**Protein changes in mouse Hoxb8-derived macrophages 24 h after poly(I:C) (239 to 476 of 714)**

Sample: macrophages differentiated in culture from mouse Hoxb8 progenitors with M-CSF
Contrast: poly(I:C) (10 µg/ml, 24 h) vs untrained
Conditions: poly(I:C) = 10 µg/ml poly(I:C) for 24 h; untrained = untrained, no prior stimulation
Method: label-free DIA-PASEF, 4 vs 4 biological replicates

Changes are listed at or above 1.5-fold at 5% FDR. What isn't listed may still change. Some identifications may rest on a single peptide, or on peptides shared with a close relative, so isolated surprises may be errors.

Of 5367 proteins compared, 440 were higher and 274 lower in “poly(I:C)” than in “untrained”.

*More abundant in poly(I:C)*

| gene | protein | fold change | replicates agreeing | q |
| --- | --- | --- | --- | --- |
| Sqstm1 | Sequestosome-1 | 3.6x | 4/4 | 3e-06 |
| Frmd4a | FERM domain-containing protein 4A | 3.6x | 3/3 | 0.02 |
| Snapc4 | snRNA-activating protein complex subunit 4 | 3.6x | 4/4 | 0.001 |
| Lst1 | Leukocyte-specific transcript 1 protein | 3.6x | 4/4 | 0.0002 |
| Stx11 | Syntaxin-11 | 3.6x | 4/4 | 0.0001 |
| Ifi204 | Interferon-activable protein 204 | 3.6x | 4/4 | 6e-07 |
| Ghitm | Growth hormone-inducible transmembrane protein | 3.6x | 4/4 | 0.007 |
| Top2a | DNA topoisomerase 2-alpha | 3.6x | 4/4 | 0.0009 |
| Glipr2 | Golgi-associated plant pathogenesis-related protein 1 | 3.5x | 4/4 | 6e-05 |
| Slfn2 | Schlafen family member 2 | 3.5x | 4/4 | 0.001 |
| Cd200r4 | Cell surface glycoprotein CD200 receptor 4 | 3.5x | 4/4 | 0.0003 |
| Samhd1 | Deoxynucleoside triphosphate triphosphohydrolase SAMHD1 | 3.5x | 4/4 | 8e-07 |
| Mafk | Transcription factor MafK | 3.5x | 4/4 | 0.002 |
| Slc25a22 | Mitochondrial glutamate carrier 1 | 3.5x | 4/4 | 4e-05 |
| Lgals9 | Galectin-9 | 3.4x | 4/4 | 2e-05 |
| Aif1 | Allograft inflammatory factor 1 | 3.4x | 4/4 | 1e-05 |
| Pard3 | Partitioning defective 3 homolog | 3.4x | 4/4 | 0.03 |
| Serpinb9 |  | 3.4x | 4/4 | 1e-05 |
| Trim21 | E3 ubiquitin-protein ligase TRIM21 | 3.4x | 4/4 | 7e-06 |
| Cyba | Cytochrome b-245 light chain | 3.4x | 4/4 | 0.002 |
| Sema4d | Semaphorin-4D | 3.4x | 4/4 | 0.002 |
| Cd69 | Early activation antigen CD69 | 3.3x | 4/4 | 0.01 |
| Helz2 | 3'-5' exoribonuclease HELZ2 | 3.3x | 4/4 | 0.0002 |
| B2m | Beta-2-microglobulin | 3.3x | 4/4 | 0.0001 |
| C4b | Complement C4-B | 3.2x | 4/4 | 1e-05 |
| Eif2ak2 | Interferon-induced, double-stranded RNA-activated protein kinase | 3.2x | 4/4 | 4e-06 |
| Igsf8 | Immunoglobulin superfamily member 8 | 3.2x | 4/4 | 3e-05 |
| Slc30a1 | Proton-coupled zinc antiporter SLC30A1 | 3.2x | 4/4 | 2e-05 |
| Ninj1 | Ninjurin-1 | 3.2x | 4/4 | 0.0004 |
| Adar | Double-stranded RNA-specific adenosine deaminase | 3.1x | 4/4 | 1e-05 |
| Gm5431 |  | 3.1x | 4/4 | 0.01 |
| Aldh1b1 | Aldehyde dehydrogenase X, mitochondrial | 3.1x | 4/4 | 2e-05 |
| P4ha1 | Prolyl 4-hydroxylase subunit alpha-1 | 3x | 4/4 | 8e-07 |
| Usp25 | Ubiquitin carboxyl-terminal hydrolase 25 | 3x | 4/4 | 8e-05 |
| Themis2 | Protein THEMIS2 | 3x | 4/4 | 6e-06 |
| Jak2 | Tyrosine-protein kinase JAK2 | 3x | 4/4 | 0.003 |
| Tapbpl | Tapasin-related protein | 3x | 4/4 | 0.0004 |
| Tlr9 | Toll-like receptor 9 | 2.9x | 4/4 | 0.02 |
| Sod2 | Superoxide dismutase [Mn], mitochondrial | 2.9x | 4/4 | 0.0001 |
| Cdh23 | Cadherin-23 | 2.9x | 3/3 | 0.02 |
| Clic4 | Chloride intracellular channel protein 4 | 2.9x | 4/4 | 1e-05 |
| Parp12 | Protein mono-ADP-ribosyltransferase PARP12 | 2.9x | 4/4 | 5e-05 |
| Parp10 | Protein mono-ADP-ribosyltransferase PARP10 | 2.9x | 4/4 | 0.0005 |
| Lgals8 | Galectin-8 | 2.9x | 4/4 | 0.0001 |
| Samd9l | Sterile alpha motif domain-containing protein 9-like | 2.9x | 4/4 | 1e-05 |
| Zcchc2 | Zinc finger CCHC domain-containing protein 2 | 2.9x | 4/4 | 0.0002 |
| Cd38 | ADP-ribosyl cyclase/cyclic ADP-ribose hydrolase 1 | 2.9x | 3/3 | 0.003 |
| Rnf139 | E3 ubiquitin-protein ligase RNF139 | 2.9x | 4/4 | 0.02 |
| Tyk2 | Non-receptor tyrosine-protein kinase TYK2 | 2.8x | 4/4 | 0.007 |
| Tax1bp1 | Tax1-binding protein 1 homolog | 2.8x | 4/4 | 3e-05 |
| Fndc3a | Fibronectin type-III domain-containing protein 3A | 2.8x | 4/4 | 1e-05 |
| Nrp2 | Neuropilin-2 | 2.8x | 4/4 | 8e-05 |
| Ripk2 | Receptor-interacting serine/threonine-protein kinase 2 | 2.8x | 4/4 | 0.0002 |
| Relb | Transcription factor RelB | 2.8x | 4/4 | 0.0004 |
| Psmb10 | Proteasome subunit beta type-10 | 2.8x | 4/4 | 0.02 |
| Filip1l | Filamin A-interacting protein 1-like | 2.8x | 3/3 | 0.006 |
| Ifi203 | Interferon-activable protein 203 | 2.8x | 4/4 | 0.0002 |
| C3 | Complement C3 | 2.8x | 4/4 | 3e-05 |
| Uba7 | Ubiquitin-like modifier-activating enzyme 7 | 2.8x | 4/4 | 3e-05 |
| Stxbp1 | Syntaxin-binding protein 1 | 2.7x | 4/4 | 8e-05 |
| Rnf114 | E3 ubiquitin-protein ligase RNF114 | 2.7x | 4/4 | 0.0001 |
| Tor1aip2 |  | 2.7x | 4/4 | 0.0001 |
| Nfkb2 | Nuclear factor NF-kappa-B p100 subunit | 2.7x | 4/4 | 0.0001 |
| Cnp | 2',3'-cyclic-nucleotide 3'-phosphodiesterase | 2.7x | 4/4 | 5e-05 |
| Resf1 | Retroelement silencing factor 1 | 2.6x | 4/4 | 0.001 |
| Cnot7 | CCR4-NOT transcription complex subunit 7 | 2.6x | 2/2 | 0.02 |
| Tifa | TRAF-interacting protein with FHA domain-containing protein A | 2.6x | 4/4 | 0.0001 |
| Nsd3 | Histone-lysine N-methyltransferase NSD3 | 2.6x | 4/4 | 3e-05 |
| Adap2 | Arf-GAP with dual PH domain-containing protein 2 | 2.6x | 4/4 | 8e-05 |
| Psme2 | Proteasome activator complex subunit 2 | 2.6x | 4/4 | 2e-06 |
| Tmcc3 | Transmembrane and coiled-coil domain protein 3 | 2.6x | 4/4 | 8e-05 |
| Morc3 | MORC family CW-type zinc finger protein 3 | 2.6x | 4/4 | 3e-05 |
| Fcgr4 | Low affinity immunoglobulin gamma Fc region receptor III-A | 2.6x | 4/4 | 0.0007 |
| Mllt3 | Protein AF-9 | 2.6x | 4/4 | 0.008 |
| Abcb1a | ATP-dependent translocase ABCB1 | 2.6x | 4/4 | 6e-06 |
| Ddhd1 | Phospholipase DDHD1 | 2.6x | 4/4 | 0.0002 |
| Azi2 | 5-azacytidine-induced protein 2 | 2.6x | 4/4 | 0.002 |
| Mthfr | Methylenetetrahydrofolate reductase (NADPH) | 2.6x | 4/4 | 0.002 |
| Plod3 | Multifunctional procollagen lysine hydroxylase and glycosyltransferase LH3 | 2.5x | 4/4 | 3e-06 |
| Znfx1 | NFX1-type zinc finger-containing protein 1 | 2.5x | 4/4 | 4e-06 |
| Ncoa7 | Nuclear receptor coactivator 7 | 2.5x | 4/4 | 0.0007 |
| Dck | Deoxycytidine kinase | 2.5x | 4/4 | 0.0002 |
| Cebpb | CCAAT/enhancer-binding protein beta | 2.5x | 4/4 | 2e-05 |
| Rab20 | Ras-related protein Rab-20 | 2.5x | 4/4 | 0.004 |
| Gbp9 |  | 2.5x | 4/4 | 3e-06 |
| Oas1a | 2'-5'-oligoadenylate synthase 1A | 2.5x | 4/4 | 0.01 |
| Rab11fip1 | Rab11 family-interacting protein 1 | 2.5x | 4/4 | 0.0005 |
| Tgfbi | Transforming growth factor-beta-induced protein ig-h3 | 2.5x | 4/4 | 0.0004 |
| Rab5if | GEL complex subunit OPTI | 2.4x | 4/4 | 0.004 |
| Hck | Tyrosine-protein kinase HCK | 2.4x | 4/4 | 4e-05 |
| Tank | TRAF family member-associated NF-kappa-B activator | 2.4x | 4/4 | 0.0003 |
| Sdc3 | Syndecan-3 | 2.4x | 4/4 | 0.0008 |
| Slfn9 | Schlafen family member 9 | 2.4x | 4/4 | 0.0009 |
| Slc23a2 | Solute carrier family 23 member 2 | 2.4x | 4/4 | 0.0006 |
| Daam1 | Disheveled-associated activator of morphogenesis 1 | 2.4x | 4/4 | 0.003 |
| Lrrc8c | Volume-regulated anion channel subunit LRRC8C | 2.4x | 4/4 | 0.002 |
| Clec2d | C-type lectin domain family 2 member D | 2.4x | 4/4 | 0.005 |
| Arf4 | ADP-ribosylation factor 4 | 2.3x | 4/4 | 0.0003 |
| Setdb2 | Histone-lysine N-methyltransferase SETDB2 | 2.3x | 4/4 | 0.002 |
| Stxbp3 | Syntaxin-binding protein 3 | 2.3x | 4/4 | 4e-05 |
| Tnfrsf26 | Tumor necrosis factor receptor superfamily member 26 | 2.3x | 4/4 | 0.001 |
| St3gal1 | CMP-N-acetylneuraminate-beta-galactosamide-alpha-2,3-sialyltransferase 1 | 2.3x | 4/4 | 0.0009 |
| Stx2 | Syntaxin-2 | 2.3x | 4/4 | 0.0002 |
| Nadk | NAD kinase | 2.3x | 4/4 | 0.0001 |
| Fcer1g | High affinity immunoglobulin epsilon receptor subunit gamma | 2.3x | 4/4 | 0.005 |
| Irf5 | Interferon regulatory factor 5 | 2.3x | 4/4 | 5e-05 |
| F10 | Coagulation factor X | 2.3x | 4/4 | 0.003 |
| Cpeb4 | Cytoplasmic polyadenylation element-binding protein 4 | 2.3x | 4/4 | 7e-05 |
| Znf800 | Zinc finger protein 800 | 2.3x | 4/4 | 0.004 |
| Marcks | Myristoylated alanine-rich C-kinase substrate | 2.3x | 4/4 | 7e-05 |
| Dvl3 | Segment polarity protein dishevelled homolog DVL-3 | 2.3x | 2/2 | 0.05 |
| Marf1 | Meiosis regulator and mRNA stability factor 1 | 2.3x | 4/4 | 0.03 |
| Rgl1 | Ral guanine nucleotide dissociation stimulator-like 1 | 2.2x | 4/4 | 0.001 |
| Oxnad1 | Oxidoreductase NAD-binding domain-containing protein 1 | 2.2x | 2/2 | 0.05 |
| Tnfaip3 | Tumor necrosis factor alpha-induced protein 3 | 2.2x | 4/4 | 0.007 |
| Fmnl2 | Formin-like protein 2 | 2.2x | 4/4 | 0.01 |
| Coa5 | Cytochrome c oxidase assembly factor 5 | 2.2x | 4/4 | 0.0004 |
| Rnf135 | E3 ubiquitin-protein ligase RNF135 | 2.2x | 4/4 | 0.006 |
| Ms4a7 |  | 2.2x | 4/4 | 0.04 |

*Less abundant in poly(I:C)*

| symbol | protein | fold change | replicates agreeing | q |
| --- | --- | --- | --- | --- |
| Crebbp | Histone lysine acetyltransferase CREBBP | 2x | 2/2 | 0.03 |
| Utp11 | Probable U3 small nucleolar RNA-associated protein 11 | 2x | 3/3 | 0.009 |
| Kdm2a | Lysine-specific demethylase 2A | 2x | 3/3 | 0.01 |
| Nop16 | Nucleolar protein 16 | 2x | 4/4 | 0.002 |
| Noc2l | Nucleolar complex protein 2 homolog | 2x | 4/4 | 0.008 |
| Urod | Uroporphyrinogen decarboxylase | 2x | 3/3 | 0.04 |
| Dcaf13 | DDB1- and CUL4-associated factor 13 | 2x | 4/4 | 0.004 |
| Cdk17 | Cyclin-dependent kinase 17 | 1.9x | 4/4 | 0.02 |
| Spp1 | Osteopontin | 1.9x | 4/4 | 0.001 |
| Ctsd | Cathepsin D | 1.9x | 4/4 | 0.006 |
| Rrs1 | Ribosome biogenesis regulatory protein homolog | 1.9x | 4/4 | 0.02 |
| Gtf2i | General transcription factor II-I | 1.9x | 4/4 | 0.009 |
| Ell | RNA polymerase II elongation factor ELL | 1.9x | 4/4 | 0.006 |
| Ddx21 | Nucleolar RNA helicase 2 | 1.9x | 4/4 | 6e-05 |
| Polr2m | DNA-directed RNA polymerase II subunit GRINL1A | 1.9x | 4/4 | 0.04 |
| Ifi207 |  | 1.9x | 4/4 | 0.0005 |
| Znf706 | Zinc finger protein 706 | 1.9x | 4/4 | 0.002 |
| Nip7 | 60S ribosome subunit biogenesis protein NIP7 homolog | 1.9x | 4/4 | 0.005 |
| Chek2 | Serine/threonine-protein kinase Chk2 | 1.9x | 4/4 | 0.02 |
| Fam50a | Protein FAM50A | 1.9x | 4/4 | 0.009 |
| Itga6 | Integrin alpha-6 | 1.9x | 4/4 | 0.001 |
| Ddx31 | ATP-dependent DNA helicase DDX31 | 1.9x | 4/4 | 0.002 |
| Bop1 | Ribosome biogenesis protein BOP1 | 1.9x | 4/4 | 0.002 |
| Eif1b | Eukaryotic translation initiation factor 1b | 1.9x | 4/4 | 0.01 |
| Itgax | Integrin alpha-X | 1.9x | 4/4 | 0.02 |
| Exosc10 | Exosome complex component 10 | 1.9x | 4/4 | 0.003 |
| Ddx18 | ATP-dependent RNA helicase DDX18 | 1.9x | 4/4 | 0.0001 |
| Cmbl | Carboxymethylenebutenolidase homolog | 1.9x | 2/2 | 0.04 |
| Mak16 | Protein MAK16 homolog | 1.9x | 4/4 | 0.001 |
| Rfc2 | Replication factor C subunit 2 | 1.8x | 3/3 | 0.005 |
| Med22 | Mediator of RNA polymerase II transcription subunit 22 | 1.8x | 3/3 | 0.01 |
| Nle1 | Notchless protein homolog 1 | 1.8x | 3/3 | 0.03 |
| Gnl2 | Nucleolar GTP-binding protein 2 | 1.8x | 4/4 | 0.007 |
| Pak1ip1 | p21-activated protein kinase-interacting protein 1 | 1.8x | 4/4 | 0.001 |
| Cgnl1 | Cingulin-like protein 1 | 1.8x | 4/4 | 0.006 |
| Ddx47 | Probable ATP-dependent RNA helicase DDX47 | 1.8x | 4/4 | 0.008 |
| Fcgr3 | Low affinity immunoglobulin gamma Fc region receptor III | 1.8x | 4/4 | 0.003 |
| Mvd | Diphosphomevalonate decarboxylase | 1.8x | 4/4 | 0.004 |
| Sort1 | Sortilin | 1.8x | 4/4 | 0.02 |
| Ctnna1 | Catenin alpha-1 | 1.8x | 4/4 | 0.003 |
| Rfc1 | Replication factor C subunit 1 | 1.8x | 4/4 | 0.003 |
| Wdr12 | Ribosome biogenesis protein WDR12 | 1.8x | 4/4 | 0.003 |
| Rrp12 | RRP12-like protein | 1.8x | 4/4 | 0.003 |
| Ppil2 | RING-type E3 ubiquitin-protein ligase PPIL2 | 1.8x | 3/3 | 0.01 |
| Mcm5 | DNA replication licensing factor MCM5 | 1.8x | 4/4 | 0.005 |
| Far1 | Fatty acyl-CoA reductase 1 | 1.8x | 4/4 | 0.0002 |
| Gnl3 | Guanine nucleotide-binding protein-like 3 | 1.8x | 4/4 | 0.001 |
| Ints14 | Integrator complex subunit 14 | 1.8x | 4/4 | 0.04 |
| Tbl3 | Transducin beta-like protein 3 | 1.8x | 4/4 | 0.003 |
| Nop14 | Nucleolar protein 14 | 1.8x | 4/4 | 0.004 |
| Qki | KH domain-containing RNA-binding protein QKI | 1.8x | 4/4 | 0.0007 |
| Trem2 | Triggering receptor expressed on myeloid cells 2 | 1.8x | 4/4 | 0.002 |
| Jade2 | E3 ubiquitin-protein ligase Jade-2 | 1.8x | 3/3 | 0.009 |
| Dcaf8 | DDB1- and CUL4-associated factor 8 | 1.8x | 4/4 | 0.002 |
| Nop53 | Ribosome biogenesis protein NOP53 | 1.8x | 4/4 | 0.03 |
| Mcm3 | DNA replication licensing factor MCM3 | 1.8x | 4/4 | 0.007 |
| Utp4 | U3 small nucleolar RNA-associated protein 4 homolog | 1.8x | 4/4 | 0.005 |
| Mcm6 | DNA replication licensing factor MCM6 | 1.8x | 4/4 | 0.0008 |
| Colec12 | Collectin-12 | 1.8x | 4/4 | 0.0003 |
| Rif1 | Telomere-associated protein RIF1 | 1.7x | 3/3 | 0.02 |
| Atp7a | Copper-transporting ATPase 1 | 1.7x | 4/4 | 0.006 |
| Ggta1 | N-acetyllactosaminide alpha-1,3-galactosyltransferase | 1.7x | 2/2 | 0.04 |
| Uhrf2 | E3 ubiquitin-protein ligase UHRF2 | 1.7x | 4/4 | 0.006 |
| Tnip3 |  | 1.7x | 4/4 | 0.03 |
| Nfu1 | NFU1 iron-sulfur cluster scaffold homolog, mitochondrial | 1.7x | 4/4 | 0.01 |
| Steap3 | Metalloreductase STEAP3 | 1.7x | 4/4 | 0.0006 |
| Cirbp | Cold-inducible RNA-binding protein | 1.7x | 4/4 | 0.004 |
| Rars2 | Probable arginine--tRNA ligase, mitochondrial | 1.7x | 4/4 | 0.02 |
| Ctsl | Procathepsin L | 1.7x | 4/4 | 0.02 |
| Grcc10 | Protein C10 | 1.7x | 4/4 | 0.04 |
| Sqle | Squalene monooxygenase | 1.7x | 4/4 | 0.003 |
| Slc39a10 | Zinc transporter ZIP10 | 1.7x | 4/4 | 0.007 |
| Brix1 | Ribosome biogenesis protein BRX1 homolog | 1.7x | 4/4 | 0.02 |
| Ebna1bp2 | Probable rRNA-processing protein EBP2 | 1.7x | 4/4 | 0.006 |
| Rfc4 | Replication factor C subunit 4 | 1.7x | 4/4 | 0.002 |
| Abca1 | Phospholipid-transporting ATPase ABCA1 | 1.7x | 4/4 | 0.005 |
| D8Ertd738e | Leydig cell tumor 10 kDa protein homolog | 1.7x | 4/4 | 0.009 |
| Noc3l | Nucleolar complex protein 3 homolog | 1.7x | 4/4 | 0.03 |
| Rab3il1 | Guanine nucleotide exchange factor for Rab-3A | 1.7x | 4/4 | 0.003 |
| Gabpa | GA-binding protein alpha chain | 1.7x | 4/4 | 0.03 |
| Spag7 | Sperm-associated antigen 7 | 1.7x | 4/4 | 0.003 |
| Add1 | Alpha-adducin | 1.7x | 4/4 | 0.007 |
| Krr1 | KRR1 small subunit processome component homolog | 1.7x | 4/4 | 0.002 |
| Gnpnat1 | Glucosamine 6-phosphate N-acetyltransferase | 1.7x | 4/4 | 0.04 |
| Grsf1 | G-rich sequence factor 1 | 1.7x | 4/4 | 0.01 |
| Plau | Urokinase-type plasminogen activator | 1.7x | 4/4 | 0.001 |
| Ttc5 | Tetratricopeptide repeat protein 5 | 1.7x | 4/4 | 0.02 |
| Rps19bp1 | Active regulator of SIRT1 | 1.7x | 4/4 | 0.0009 |
| Nolc1 | Nucleolar and coiled-body phosphoprotein 1 | 1.7x | 4/4 | 0.0004 |
| Rpa2 | Replication protein A 32 kDa subunit | 1.6x | 4/4 | 0.002 |
| Bhlhe41 | Class E basic helix-loop-helix protein 41 | 1.6x | 4/4 | 0.02 |
| Cluh | Clustered mitochondria protein homolog | 1.6x | 4/4 | 0.004 |
| Ubqln2 | Ubiquilin-2 | 1.6x | 4/4 | 0.04 |
| Smc2 | Structural maintenance of chromosomes protein 2 | 1.6x | 4/4 | 0.0008 |
| Nol10 | Nucleolar protein 10 | 1.6x | 3/3 | 0.01 |
| Impact | Protein IMPACT | 1.6x | 4/4 | 0.003 |
| Cdk2 | Cyclin-dependent kinase 2 | 1.6x | 3/3 | 0.03 |
| Jmjd1c | Probable JmjC domain-containing histone demethylation protein 2C | 1.6x | 4/4 | 0.01 |
| Nhp2 | H/ACA ribonucleoprotein complex subunit 2 | 1.6x | 4/4 | 0.04 |
| Fcf1 | rRNA-processing protein FCF1 homolog | 1.6x | 4/4 | 0.05 |
| Lrp1 | Prolow-density lipoprotein receptor-related protein 1 | 1.6x | 4/4 | 0.001 |
| Mdc1 | Mediator of DNA damage checkpoint protein 1 | 1.6x | 4/4 | 0.03 |
| Mtss1 | Protein MTSS 1 | 1.6x | 4/4 | 0.003 |
| Rrp1b | Ribosomal RNA processing protein 1 homolog B | 1.6x | 4/4 | 0.004 |
| Mcm2 | DNA replication licensing factor MCM2 | 1.6x | 4/4 | 0.006 |
| Ubr7 | Putative E3 ubiquitin-protein ligase UBR7 | 1.6x | 4/4 | 0.02 |
| Abcf3 | ATP-binding cassette sub-family F member 3 | 1.6x | 4/4 | 0.03 |
| Cdkn2a |  | 1.6x | 4/4 | 0.003 |
| Bicd2 | Protein bicaudal D homolog 2 | 1.6x | 4/4 | 0.01 |
| Pold1 | DNA polymerase delta catalytic subunit | 1.6x | 4/4 | 0.007 |
| Mphosph10 | U3 small nucleolar ribonucleoprotein protein MPP10 | 1.6x | 4/4 | 0.009 |
| Arhgef6 | Rho guanine nucleotide exchange factor 6 | 1.6x | 4/4 | 0.005 |
| Pop4 | Ribonuclease P protein subunit p29 | 1.6x | 4/4 | 0.02 |
| RO60 | RNA-binding protein Ro60 | 1.6x | 4/4 | 0.003 |
| Trmt112 | Multifunctional methyltransferase subunit TRM112-like protein | 1.6x | 4/4 | 0.01 |
| Smc4 | Structural maintenance of chromosomes protein 4 | 1.6x | 4/4 | 0.003 |
| Dnajc24 | DnaJ homolog subfamily C member 24 | 1.6x | 4/4 | 0.04 |
| Elp2 | Elongator complex protein 2 | 1.6x | 3/3 | 0.04 |
| Carnmt1 | Carnosine N-methyltransferase | 1.6x | 4/4 | 0.05 |